== Orai1 Calcium release-activated calcium channel protein 1 in Mus musculus ==

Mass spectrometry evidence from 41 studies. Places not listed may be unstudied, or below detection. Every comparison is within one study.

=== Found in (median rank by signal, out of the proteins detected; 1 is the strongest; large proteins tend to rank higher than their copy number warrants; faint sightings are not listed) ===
spinal cord stem cell cultures  no. 1700 of 7700 (1 study)
Hoxb8 progenitor cells  no. 1700 of 4800 (1 study)
cultured microglia  no. 2300 of 7000 (1 study)
spinal cord macrophages  no. 3000 of 8400 (1 study)
microglia  no. 2800 of 6800 (4 studies, 2100 to 3600)
bone marrow monocytes  no. 2600 of 4100 (1 study)
bone marrow neutrophils  no. 2600 of 4100 (2 studies, 2500 to 2800)
bEnd.3 cells  no. 3100 of 5300 (2 studies, 2900 to 3400)
Ba/F3 cells  no. 3100 of 4900 (1 study)
gastrocnemius muscle  no. 3100 of 4700 (2 studies, 2700 to 3400)
hematopoietic progenitor cells  no. 3800 of 6600 (1 study)
activated CD4+ T cells  no. 3300 of 4800 (1 study)
kidney  no. 3500 of 5100 (3 studies, 3500 to 7400)
soleus muscle  no. 3300 of 4800 (1 study)
colon epithelium (Mus musculus with Citrobacter rodentium)  no. 3900 of 6300 (1 study)
NIH-3T3 cells  no. 4300 of 6800 (1 study)
CD8+ T cells  no. 4500 of 7300 (2 studies, 4500 to 4600)
bone marrow inflammatory monocytes  no. 4400 of 6700 (1 study)
spleen  no. 4900 of 8600 (2 studies, 4700 to 5200)
Hepa 1-6 cells  no. 4800 of 7800 (1 study)
diaphragm  no. 4300 of 6100 (1 study)
lung  no. 4600 of 6600 (1 study)
cerebellum  no. 4800 of 7000 (2 studies, 4700 to 4900)
Th2 cells  no. 4900 of 7200 (1 study)

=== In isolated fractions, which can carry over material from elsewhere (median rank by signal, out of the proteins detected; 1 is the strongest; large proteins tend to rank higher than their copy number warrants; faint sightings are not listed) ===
M1 myeloid leukemia cells, cell surface  no. 300 of 990 (1 study)
brain microvessels, microvascular fragments  no. 2000 of 9100 (1 study)

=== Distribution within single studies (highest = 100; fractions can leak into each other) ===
cultured microglia 100, microglia 7, BV-2 cells 6

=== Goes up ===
primary B cells from mouse lymph nodes | activated vs naive | quantified only in Activated control (n=3)
B cells purified from lymph nodes of adult C57BL/6 mice | anti-CD40 (40 h) vs naive | quantified only in CD40 (n=3)
B cells purified from lymph nodes of adult C57BL/6 mice | anti-CD40 + IL-4 (40 h) vs naive | quantified only in CD40 + IL-4 (n=3)
B cells purified from lymph nodes of adult C57BL/6 mice | anti-IgM (40 h) vs naive | quantified only in IgM (n=3)
B cells purified from lymph nodes of adult C57BL/6 mice | anti-IgM + anti-CD40 (40 h) vs naive | quantified only in IgM + CD40 (n=3); this study has 2 more such comparisons
primary CD4+ T cells from mice transduced with a Foxk1 vector vs primary CD4+ T cells from mice transduced with an empty vector | FOXK1 overexpression vs empty vector, both activated with CD3/CD28 for 48 h | 1.6x (n=4)
primary CD4+ T cells from mice transduced with an empty vector | CD3/CD28 activation for 24 h vs non-stimulated, empty vector | 1.7x (n=4)
primary CD4+ T cells from mice transduced with an empty vector | CD3/CD28 activation for 48 h vs non-stimulated, empty vector | 1.5x (n=4)
CD8+ T cells from wild-type mice | CD3/CD28 stimulation for 48 h vs not stimulated, Foxk1 knockout | 2x (n=4)
EpCAM+ colonic epithelial cells sorted from distal colon of C57BL/6 mice | wild-type C. rodentium-attached cells (6 dpi) vs uninfected | 1.6x (n=3)
EpCAM+ colonic epithelial cells sorted from distal colon of C57BL/6 mice | CRM12 C. rodentium-attached cells (6 dpi) vs uninfected | 1.7x (n=3)
in vitro activated cytotoxic T lymphocytes from mouse, maintained in IL-2 | Usp30 knockout vs wild type, both restimulated with anti-CD3 for 4.5 h plus cycloheximide | 2.2x (n=4)
mouse Hepa1-6 hepatoma cells | 6-AN/Cys@ZIF-8 (24 h) vs untreated | 1.5x (n=4)

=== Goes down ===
allograft tumors of mouse melanoma cells grown in C57BL/6 mice | Ndufs4 knockout vs non-targeting control | 1.4x (n=4)
CD11b-positive microglia isolated from cerebrum of mice | APP NL-G-F knock-in vs wild type, 12 months old | 1.6x (n=3)
RAW264.7-Dox-Cas9 mouse macrophage cells with Cas9 induced by doxycycline | Psmb7 knockout vs ROSA control knockout, both stimulated with LPS | 3x (n=3)

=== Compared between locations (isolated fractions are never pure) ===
Mus musculus bone marrow monocytes | CD11b-high vs CD11b-low precursors, both from control mice | 1.5x higher (n=4)